## Derl3 Derlin-3 in Mus musculus

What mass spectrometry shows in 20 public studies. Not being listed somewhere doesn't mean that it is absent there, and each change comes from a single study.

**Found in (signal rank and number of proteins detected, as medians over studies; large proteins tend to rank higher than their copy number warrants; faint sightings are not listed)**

pancreas: #1300 of 7400 (2 studies, 1200 to 1400)
lacrimal gland: #920 of 1500 (1 study)
MII oocytes: #1900 of 5200 (2 studies, 1700 to 2000)
prostate: #1700 of 3100 (2 studies)
late 1-cell embryo: #2300 of 5200 (2 studies, 1900 to 2600)
testis: #3300 of 7800 (2 studies, 3100 to 3500)
ovary: #3500 of 7900 (1 study)
submandibular gland: #2500 of 3900 (1 study)
pancreatic islets: #4000 of 7000 (2 studies, 3600 to 4300)
colon: #4800 of 8800 (1 study)
spleen: #5200 of 8200 (2 studies, 5100 to 5300)

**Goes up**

splenic CD23+ B cells from mice, purified and stimulated in vitro | TLR9 ligand added vs none, in wild-type B cells stimulated with anti-IgM and anti-CD40 | 3.2× (n=4)
splenic CD23+ B cells from mice, purified and stimulated in vitro | TLR9 ligand added vs none, in Rock1 knockout B cells stimulated with anti-IgM and anti-CD40 | 3.1× (n=4)
mouse macrophages in culture | Neisseria OMVs (50 µg/mL, 24 h) vs PBS | 1.7× (n=3)
oocytes isolated from mouse ovaries | postnatal day 5 vs day 2 | quantified only in P5 (n=6)

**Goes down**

splenic B cells from Cd23-cre mice activated for 24 h on CD40L-expressing feeder cells with IL-4 | Eif4a1 knockout vs wild type | quantified only in Control (n=3)
decellularized extracellular matrix of colon from mice | DSS colitis day 10 vs healthy | 7.2× (n=5)
pancreas of mice | cerulein-induced acute pancreatitis vs sham | 2.2× (n=6)